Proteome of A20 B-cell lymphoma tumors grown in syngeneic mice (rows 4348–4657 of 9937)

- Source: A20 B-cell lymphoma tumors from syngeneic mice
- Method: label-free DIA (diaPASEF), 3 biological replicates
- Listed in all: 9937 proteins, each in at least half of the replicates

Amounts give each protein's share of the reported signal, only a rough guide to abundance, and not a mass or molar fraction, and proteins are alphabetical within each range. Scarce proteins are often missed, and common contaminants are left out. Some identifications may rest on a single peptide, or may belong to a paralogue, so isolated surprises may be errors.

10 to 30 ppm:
- Aarsd1 – Alanyl-tRNA editing protein Aarsd1 [Q3THG9]
- Abca3 – Phospholipid-transporting ATPase ABCA3 [Q8R420]
- Abhd10 – Palmitoyl-protein thioesterase ABHD10, mitochondrial [Q6PE15]
- Abr – Active breakpoint cluster region-related protein [Q5SSL4]
- Acad11 – Acyl-CoA dehydrogenase family member 11 [Q80XL6]
- Acbd5 – Acyl-CoA-binding domain-containing protein 5 [Q5XG73]
- Adck1 – AarF domain-containing protein kinase 1 [Q9D0L4]
- Add1 – Alpha-adducin [Q9QYC0]
- Aga – N(4)-(beta-N-acetylglucosaminyl)-L-asparaginase [Q64191]
- Agfg1 – Arf-GAP domain and FG repeat-containing protein 1 [Q8K2K6]
- Akap10 – A-kinase anchor protein 10, mitochondrial [O88845]
- Akt1 – RAC-alpha serine/threonine-protein kinase [P31750]
- Aldh1b1 – Aldehyde dehydrogenase X, mitochondrial [Q9CZS1]
- Amacr – Alpha-methylacyl-CoA racemase [O09174]
- Apoc1 – Apolipoprotein C-I [P34928]
- Arhgap15 – Rho GTPase-activating protein 15 [Q811M1]
- Arid4a – AT-rich interactive domain-containing protein 4A [F8VPQ2]
- Armc6 – Armadillo repeat-containing protein 6 [Q8BNU0]
- Atg101 – Autophagy-related protein 101 [Q9D8Z6]
- Atp6ap2 – Renin receptor [Q9CYN9]
- Atxn3 – Ataxin-3 [Q9CVD2]
- Basp1 – Brain acid soluble protein 1 [Q91XV3]
- Bcl7a – B-cell CLL/lymphoma 7 protein family member A [Q9CXE2]
- Bet1 – BET1 homolog [O35623]
- Bicd2 – Protein bicaudal D homolog 2 [Q921C5]
- Braf – Serine/threonine-protein kinase B-raf [P28028]
- Ca1 – Carbonic anhydrase 1 [P13634]
- Camp – Cathelicidin antimicrobial peptide [P51437]
- Card11 – Caspase recruitment domain-containing protein 11 [Q8CIS0]
- Carhsp1 – Calcium-regulated heat stable protein 1 [Q9CR86]
- Cars2 – Probable cysteine--tRNA ligase, mitochondrial [Q8BYM8]
- Casp9 – Caspase-9 [Q8C3Q9]
- Ccdc167 – Coiled-coil domain-containing protein 167 [Q9D162]
- Ccdc9 – Coiled-coil domain-containing protein 9 [Q8VC31]
- Ccdc97 – Coiled-coil domain-containing protein 97 [Q9DBT3]
- Ccndbp1 – Cyclin-D1-binding protein 1 [Q3TVC7]
- Ccnt1 – Cyclin-T1 [Q9QWV9]
- Cd72 – B-cell differentiation antigen CD72 [P21855]
- Cdca5 – Sororin [Q9CPY3]
- Cdh13 – Cadherin-13 [Q9WTR5]
- Cdkal1 – Threonylcarbamoyladenosine tRNA methylthiotransferase [Q91WE6]
- Cdv3 – Protein CDV3 [Q4VAA2]
- CEFIP – Cardiac-enriched FHL2-interacting protein [D3Z1D3]
- Chchd1 – Small ribosomal subunit protein mS37 [Q9CQA6]
- Chek2 – Serine/threonine-protein kinase Chk2 [Q9Z265]
- Chmp6 – Charged multivesicular body protein 6 [P0C0A3]
- Ciao3 – Cytosolic iron-sulfur assembly component 3 [Q7TMW6]
- Cib1 – Calcium and integrin-binding protein 1 [Q9Z0F4]
- Clasp1 – CLIP-associating protein 1 [Q80TV8]
- Clec2d – C-type lectin domain family 2 member D [Q91V08]
- Clk1 – Dual specificity protein kinase CLK1 [P22518]
- Cnot6l – CCR4-NOT transcription complex subunit 6-like [Q8VEG6]
- Cnpy3 – Protein canopy homolog 3 [Q9DAU1]
- Commd1 – COMM domain-containing protein 1 [Q8K4M5]
- Cox16 – Cytochrome c oxidase assembly protein COX16 homolog, mitochondrial [Q9CR63]
- Cox19 – Cytochrome c oxidase assembly protein COX19 [Q8K0C8]
- Cox7a2l – Cytochrome c oxidase subunit 7A2-like, mitochondrial [Q61387]
- Cpxm2 – Inactive carboxypeptidase-like protein X2 [Q9D2L5]
- Ctnna1 – Catenin alpha-1 [P26231]
- Cyb5r4 – Cytochrome b5 reductase 4 [Q3TDX8]
- Dctn3 – Dynactin subunit 3 [Q9Z0Y1]
- Dctn6 – Dynactin subunit 6 [Q9WUB4]
- Ddx55 – ATP-dependent RNA helicase DDX55 [Q6ZPL9]
- Dhx57 – Putative ATP-dependent RNA helicase DHX57 [Q6P5D3]
- Dlgap4 – Disks large-associated protein 4 [B1AZP2]
- Dph5 – Diphthine methyl ester synthase [Q9CWQ0]
- Dpy19l1 – Protein C-mannosyl-transferase DPY19L1 [A6X919]
- Dyrk1a – Dual specificity tyrosine-phosphorylation-regulated kinase 1A [Q61214]
- Ecd – Protein ecdysoneless homolog [Q9CS74]
- Eea1 – Early endosome antigen 1 [Q8BL66]
- Eef1akmt4-Ece2 – EEF1AKMT4-ECE2 readthrough transcript protein [P0DPD9]
- Ehmt1 – Histone-lysine N-methyltransferase EHMT1 [Q5DW34]
- Eif2ak2 – Interferon-induced, double-stranded RNA-activated protein kinase [Q03963]
- Enpp5 – Ectonucleotide pyrophosphatase/phosphodiesterase family member 5 [Q9EQG7]
- Epb42 – Protein 4.2 [P49222]
- Exoc7 – Exocyst complex component 7 [O35250]
- Extl2 – Exostosin-like 2 [Q9ES89]
- Fahd1 – Oxaloacetate tautomerase FAHD1, mitochondrial [Q8R0F8]
- Faim – Fas apoptotic inhibitory molecule 1 [Q9WUD8]
- Fam107b – Protein FAM107B [Q3TGF2]
- Fam111a – Serine protease FAM111A [Q9D2L9]
- Fbxl20 – F-box/LRR-repeat protein 20 [Q9CZV8]
- Fbxw11 – F-box/WD repeat-containing protein 11 [Q5SRY7]
- Fgd2 – FYVE, RhoGEF and PH domain-containing protein 2 [Q8BY35]
- Fgr – Tyrosine-protein kinase Fgr [P14234]
- Fibp – Acidic fibroblast growth factor intracellular-binding protein [Q9JI19]
- Flvcr1 – Choline/ethanolamine transporter FLVCR1 [B2RXV4]
- Fmnl1 – Formin-like protein 1 [Q9JL26]
- Fndc3a – Fibronectin type-III domain-containing protein 3A [Q8BX90]
- Gale – UDP-glucose 4-epimerase [Q8R059]
- Gbp5 – Guanylate-binding protein 5 [Q8CFB4]
- Gimap9 – GTPase IMAP family member 9 [G3X987]
- Gins1 – DNA replication complex GINS protein PSF1 [Q9CZ15]
- Gnpda2 – Glucosamine-6-phosphate deaminase 2 [Q9CRC9]
- Gpatch11 – G patch domain-containing protein 11 [Q3UFS4]
- Gpd1 – Glycerol-3-phosphate dehydrogenase [NAD(+)], cytoplasmic [P13707]
- Gpn1 – GPN-loop GTPase 1 [Q8VCE2]
- Gss – Glutathione synthetase [P51855]
- Gstm3 – Glutathione S-transferase Mu 3 [P19639]
- Gtf2h3 – General transcription factor IIH subunit 3 [Q8VD76]
- H1-0 – Histone H1.0 [P10922]
- H2-K1 – H-2 class I histocompatibility antigen, K-B alpha chain [P01901]
- Hagh – Hydroxyacylglutathione hydrolase, mitochondrial [Q99KB8]
- Haus3 – HAUS augmin-like complex subunit 3 [Q8QZX2]
- Haus4 – HAUS augmin-like complex subunit 4 [Q8BFT2]
- Hexim2 – Protein HEXIM2 [Q3TVI4]
- Hibch – 3-hydroxyisobutyryl-CoA hydrolase, mitochondrial [Q8QZS1]
- Hs2st1 – Heparan sulfate 2-O-sulfotransferase 1 [Q8R3H7]
- Iba57 – Iron-sulfur cluster assembly factor IBA57, mitochondrial [Q8CAK1]
- Ifi44l – Interferon-induced protein 44-like [Q9BDB7]
- Ift22 – Intraflagellar transport protein 22 homolog [Q9DAI2]
- Ift74 – Intraflagellar transport protein 74 homolog [Q8BKE9]
- Igsf3 – Immunoglobulin superfamily member 3 [Q6ZQA6]
- Ipo13 – Importin-13 [Q8K0C1]
- Itih4 – Inter alpha-trypsin inhibitor, heavy chain 4 [A6X935]
- Itln1/Itln1b – Intelectin-1a [O88310]
- Itpr2 – Inositol 1,4,5-trisphosphate-gated calcium channel ITPR2 [Q9Z329]
- Kat6b – Histone acetyltransferase KAT6B [Q8BRB7]
- Kgd4 – Alpha-ketoglutarate dehydrogenase component 4 [Q9CQX8]
- Kri1 – Protein KRI1 homolog [Q8VDQ9]
- Lamb2 – Laminin subunit beta-2 [Q61292]
- Lancl2 – LanC-like protein 2 [Q9JJK2]
- Leng8 – Leukocyte receptor cluster member 8 homolog [Q8CBY3]
- Leprotl1 – Leptin receptor overlapping transcript-like 1 [Q9CQ74]
- Lias – Lipoyl synthase, mitochondrial [Q99M04]
- Lin7a – Protein lin-7 homolog A [Q8JZS0]
- Lpp – Lipoma-preferred partner homolog [Q8BFW7]
- Lrrfip2 – Leucine-rich repeat flightless-interacting protein 2 [Q91WK0]
- Ltb – Lymphotoxin-beta [P41155]
- Lztfl1 – Leucine zipper transcription factor-like protein 1 [Q9JHQ5]
- Marcksl1 – MARCKS-related protein [P28667]
- Mark2 – Serine/threonine-protein kinase MARK2 [Q05512]
- Mars2 – Methionine--tRNA ligase, mitochondrial [Q499X9]
- Mcrip1 – Mapk-regulated corepressor-interacting protein 1 [Q3UGS4]
- Med27 – Mediator of RNA polymerase II transcription subunit 27 [Q9DB40]
- Mettl17 – Ribosome assembly protein METTL17, mitochondrial [Q3U2U7]
- Mettl3 – N(6)-adenosine-methyltransferase catalytic subunit METTL3 [Q8C3P7]
- Mff – Mitochondrial fission factor [Q6PCP5]
- Mfsd5 – Molybdate-anion transporter [Q921Y4]
- Mier1 – Mesoderm induction early response protein 1 [Q5UAK0]
- Mmab – Corrinoid adenosyltransferase MMAB [Q9D273]
- Mmtag2 – Multiple myeloma tumor-associated protein 2 homolog [Q99LX5]
- Mndal – Myeloid cell nuclear differentiation antigen-like protein [D0QMC3]
- Mphosph8 – M-phase phosphoprotein 8 [Q3TYA6]
- Mrpl54 – Large ribosomal subunit protein mL54 [Q9CPW3]
- Myd88 – Myeloid differentiation primary response protein MyD88 [P22366]
- Myo1b – Unconventional myosin-Ib [P46735]
- Myo9a – Unconventional myosin-IXa [Q8C170]
- Myrf – Myelin regulatory factor [Q3UR85]
- Naf1 – H/ACA ribonucleoprotein complex non-core subunit NAF1 [Q3UMQ8]
- Ndufaf7 – Protein arginine methyltransferase NDUFAF7, mitochondrial [Q9CWG8]
- Nedd1 – Protein NEDD1 [P33215]
- Nfkbia – NF-kappa-B inhibitor alpha [Q9Z1E3]
- Niban1 – Protein Niban 1 [Q3UW53]
- Nit1 – Deaminated glutathione amidase [Q8VDK1]
- Nol12 – Nucleolar protein 12 [Q8BG17]
- Nos2 – Nitric oxide synthase, inducible [P29477]
- Notch3 – Neurogenic locus notch homolog protein 3 [Q61982]
- Nsd2 – Histone-lysine N-methyltransferase NSD2 [Q8BVE8]
- Nsmce1 – Non-structural maintenance of chromosomes element 1 homolog [Q9D720]
- Nsun4 – 5-cytosine rRNA methyltransferase NSUN4 [Q9CZ57]
- Ntan1 – Protein N-terminal asparagine amidohydrolase [Q64311]
- Nudt14 – Uridine diphosphate glucose pyrophosphatase NUDT14 [Q9D142]
- Nup42 – Nucleoporin NUP42 [Q8CIC2]
- Obi1 – ORC ubiquitin ligase 1 [Q8K2Y0]
- Odr4 – Protein odr-4 homolog [Q4PJX1]
- Oma1 – Metalloendopeptidase OMA1, mitochondrial [Q9D8H7]
- Oxr1 – Oxidation resistance protein 1 [Q4KMM3]
- Oxsm – 3-oxoacyl-[acyl-carrier-protein] synthase, mitochondrial [Q9D404]
- P03987 – Ig gamma-3 chain C region
- P4ha2 – Prolyl 4-hydroxylase subunit alpha-2 [Q60716]
- Pars2 – Probable proline--tRNA ligase, mitochondrial [Q8CFI5]
- Patl1 – Protein PAT1 homolog 1 [Q3TC46]
- Pcm1 – Pericentriolar material 1 protein [Q9R0L6]
- Pde6d – Retinal rod rhodopsin-sensitive cGMP 3',5'-cyclic phosphodiesterase subunit delta [O55057]
- Pdrg1 – p53 and DNA damage-regulated protein 1 [P59048]
- Pecam1 – Platelet endothelial cell adhesion molecule [Q08481]
- Pex1 – Peroxisomal ATPase PEX1 [Q5BL07]
- Pgam2 – Phosphoglycerate mutase 2 [O70250]
- Pgs1 – CDP-diacylglycerol--glycerol-3-phosphate 3-phosphatidyltransferase, mitochondrial [Q8BHF7]
- Phf2 – Lysine-specific demethylase PHF2 [Q9WTU0]
- Phrf1 – PHD and RING finger domain-containing protein 1 [A6H619]
- Phyh – Phytanoyl-CoA dioxygenase, peroxisomal [O35386]
- Pign – GPI ethanolamine phosphate transferase 1 [Q9R1S3]
- Pigw – Glucosaminyl-phosphatidylinositol-acyltransferase PIGW [Q8C398]
- Pik3ap1 – Phosphoinositide 3-kinase adapter protein 1 [Q9EQ32]
- Pik3cd – Phosphatidylinositol 4,5-bisphosphate 3-kinase catalytic subunit delta isoform [O35904]
- Pkn2 – Serine/threonine-protein kinase N2 [Q8BWW9]
- Pla2g7 – Platelet-activating factor acetylhydrolase [Q60963]
- Plcg1 – 1-phosphatidylinositol 4,5-bisphosphate phosphodiesterase gamma-1 [Q62077]
- Plin1 – Perilipin-1 [Q8CGN5]
- Plod1 – Procollagen-lysine,2-oxoglutarate 5-dioxygenase 1 [Q9R0E2]
- Plpp1 – Phospholipid phosphatase 1 [Q61469]
- Pmf1 – Polyamine-modulated factor 1 [Q9CPV5]
- Pomgnt1 – Protein O-linked-mannose beta-1,2-N-acetylglucosaminyltransferase 1 [Q91X88]
- Ppfia2 – Liprin-alpha-2 [Q8BSS9]
- Prkab1 – 5'-AMP-activated protein kinase subunit beta-1 [Q9R078]
- Prkar2a – cAMP-dependent protein kinase type II-alpha regulatory subunit [P12367]
- Prrc1 – Protein PRRC1 [Q3UPH1]
- Prxl2b – Prostamide/prostaglandin F synthase [Q9DB60]
- Psmg4 – Proteasome assembly chaperone 4 [P0C7N9]
- Pter – N-acetyltaurine hydrolase [Q60866]
- Ptges2 – Prostaglandin E synthase 2 [Q8BWM0]
- Pts – 6-pyruvoyl tetrahydrobiopterin synthase [Q9R1Z7]
- Qtrt2 – Queuine tRNA-ribosyltransferase accessory subunit 2 [B8ZXI1]
- Rab24 – Ras-related protein Rab-24 [P35290]
- Rabggtb – Geranylgeranyl transferase type-2 subunit beta [P53612]
- Raf1 – RAF proto-oncogene serine/threonine-protein kinase [Q99N57]
- Rbbp6 – E3 ubiquitin-protein ligase RBBP6 [P97868]
- Rbbp9 – Serine hydrolase RBBP9 [O88851]
- Rbl1 – Retinoblastoma-like protein 1 [Q64701]
- Rcc1l – RCC1-like G exchanging factor-like protein [Q9CYF5]
- Rce1 – CAAX prenyl protease 2 [P57791]
- Rcn3 – Reticulocalbin-3 [Q8BH97]
- Recql – ATP-dependent DNA helicase Q1 [Q9Z129]
- Rfx1 – MHC class II regulatory factor RFX1 [P48377]
- Rhof – Rho-related GTP-binding protein RhoF [Q8BYP3]
- Ric1 – Guanine nucleotide exchange factor subunit RIC1 [Q69ZJ7]
- Riok1 – Serine/threonine-protein kinase RIO1 [Q922Q2]
- Rnf2 – E3 ubiquitin-protein ligase RING2 [Q9CQJ4]
- Rprd2 – Regulation of nuclear pre-mRNA domain-containing protein 2 [Q6NXI6]
- Rsrc1 – Serine/Arginine-related protein 53 [Q9DBU6]
- S100a8 – Protein S100-A8 [P27005]
- Scfd2 – Sec1 family domain-containing protein 2 [Q8BTY8]
- Selenok – Selenoprotein K [Q9JLJ1]
- Serpinb6 – Serpin B6 [Q60854]
- Sfswap – Splicing factor, suppressor of white-apricot homolog [Q3USH5]
- Shtn1 – Shootin-1 [Q8K2Q9]
- Slc25a16 – Solute carrier family 25 member 16 [Q8C0K5]
- Slc25a40 – Mitochondrial glutathione transporter SLC25A40 [Q8BGP6]
- Slc30a9 – Proton-coupled zinc antiporter SLC30A9, mitochondrial [Q5IRJ6]
- Slc7a6 – Y+L amino acid transporter 2 [Q8BGK6]
- Slu7 – Pre-mRNA-splicing factor SLU7 [Q8BHJ9]
- Smarcal1 – SWI/SNF-related matrix-associated actin-dependent regulator of chromatin subfamily A-like protein 1 [Q8BJL0]
- Smarcd3 – SWI/SNF-related matrix-associated actin-dependent regulator of chromatin subfamily D member 3 [Q6P9Z1]
- Smim12 – Small integral membrane protein 12 [Q78RX3]
- Smyd5 – Protein-lysine N-trimethyltransferase SMYD5 [Q3TYX3]
- Snrnp25 – U11/U12 small nuclear ribonucleoprotein 25 kDa protein [Q8VIK1]
- Sntb2 – Beta-2-syntrophin [Q61235]
- Sp3 – Transcription factor Sp3 [O70494]
- Srl – Sarcalumenin [Q7TQ48]
- Stam – Signal transducing adapter molecule 1 [P70297]
- Stam2 – Signal transducing adapter molecule 2 [O88811]
- Stard5 – StAR-related lipid transfer protein 5 [Q9EPQ7]
- Stim2 – Stromal interaction molecule 2 [P83093]
- Stx17 – Syntaxin-17 [Q9D0I4]
- Stx6 – Syntaxin-6 [Q9JKK1]
- Taco1 – Translational activator of cytochrome c oxidase 1 [Q8K0Z7]
- Tada3 – Transcriptional adapter 3 [Q8R0L9]
- Taf1 – Transcription initiation factor TFIID subunit 1 [Q80UV9]
- Taf2 – Transcription initiation factor TFIID subunit 2 [Q8C176]
- Taok2 – Serine/threonine-protein kinase TAO2 [Q6ZQ29]
- Tbc1d10a – TBC1 domain family member 10A [P58802]
- Tbcel – Tubulin-specific chaperone cofactor E-like protein [Q8C5W3]
- Tbpl1 – TATA box-binding protein-like 1 [P62340]
- Tbxas1 – Thromboxane-A synthase [P36423]
- Tceanc2 – Transcription elongation factor A N-terminal and central domain-containing protein 2 [Q8R2M0]
- Tefm – Transcription elongation factor, mitochondrial [Q5SSK3]
- Thap12 – 52 kDa repressor of the inhibitor of the protein kinase [Q9CUX1]
- Thtpa – Thiamine-triphosphatase [Q8JZL3]
- Tigar – Fructose-2,6-bisphosphatase TIGAR [Q8BZA9]
- Tipin – TIMELESS-interacting protein [Q91WA1]
- Tma16 – Translation machinery-associated protein 16 [Q9CR02]
- Tmem115 – Transmembrane protein 115 [Q9WUH1]
- Tmem41a – Transmembrane protein 41A [Q9D8U2]
- Tmtc3 – Protein O-mannosyl-transferase TMTC3 [Q8BRH0]
- Tnnt3 – Troponin T, fast skeletal muscle [Q9QZ47]
- Tollip – Toll-interacting protein [Q9QZ06]
- Tom1 – Target of Myb1 membrane trafficking protein [O88746]
- Top3b – DNA topoisomerase 3-beta-1 [Q9Z321]
- Tpp1 – Tripeptidyl-peptidase 1 [O89023]
- Tprkb – EKC/KEOPS complex subunit Tprkb [Q8QZZ7]
- Traf2 – TNF receptor-associated factor 2 [P39429]
- Trappc11 – Trafficking protein particle complex subunit 11 [B2RXC1]
- Trappc13 – Trafficking protein particle complex subunit 13 [Q3TIR1]
- Trim32 – E3 ubiquitin-protein ligase TRIM32 [Q8CH72]
- Trmt5 – tRNA (guanine(37)-N(1))-methyltransferase [Q9D0C4]
- Tsen2 – tRNA-splicing endonuclease subunit Sen2 [Q6P7W5]
- Ttc7a – Tetratricopeptide repeat protein 7A [Q8BGB2]
- Ttk – Dual specificity protein kinase TTK [P35761]
- Tvp23b – Golgi apparatus membrane protein TVP23 homolog B [Q9D8T4]
- Ube2g2 – Ubiquitin-conjugating enzyme E2 G2 [P60605]
- Ubl3 – Ubiquitin-like protein 3 [Q9Z2M6]
- Ubr1 – E3 ubiquitin-protein ligase UBR1 [O70481]
- Ugdh – UDP-glucose 6-dehydrogenase [O70475]
- Uqcc1 – Ubiquinol-cytochrome c reductase complex assembly factor 1 [Q9CWU6]
- Vcpkmt – Protein N-lysine methyltransferase METTL21D [Q8C436]
- Vipas39 – Spermatogenesis-defective protein 39 homolog [Q8BGQ1]
- Vps33b – Vacuolar protein sorting-associated protein 33B [P59016]
- Vps50 – Syndetin [Q8CI71]
- Vps72 – Vacuolar protein sorting-associated protein 72 homolog [Q62481]
- Vrk2 – Serine/threonine-protein kinase VRK2 [Q8BN21]
- Wbp4 – WW domain-binding protein 4 [Q61048]
- Wdr41 – WD repeat-containing protein 41 [Q3UDP0]
- Wdr44 – WD repeat-containing protein 44 [Q6NVE8]
- Wdr7 – WD repeat-containing protein 7 [Q920I9]
- Wdr73 – Integrator complex assembly factor WDR73 [Q9CWR1]
- Xdh – Xanthine dehydrogenase/oxidase [Q00519]
- Xxylt1 – Xyloside xylosyltransferase 1 [Q3U4G3]
- Yif1b – Protein YIF1B [Q9CX30]
- Yipf6 – Protein YIPF6 [Q8BR70]
- Ylpm1 – YLP motif-containing protein 1 [Q9R0I7]
- Ythdf1 – YTH domain-containing family protein 1 [P59326]
- Znf22 – Zinc finger protein 22 [Q9ERU3]
- Znf431 – Zinc finger protein 431 [E9QAG8]
- Znf512 – Zinc finger protein 512 [Q69Z99]
- Znf638 – Zinc finger protein 638 [Q61464]
- Znf771 – Zinc finger protein 771 [Q8BJ90]
- Znf865 – Zinc finger protein 865 [Q3U3I9]
- Zxdc – Zinc finger protein ZXDC [Q8C8V1]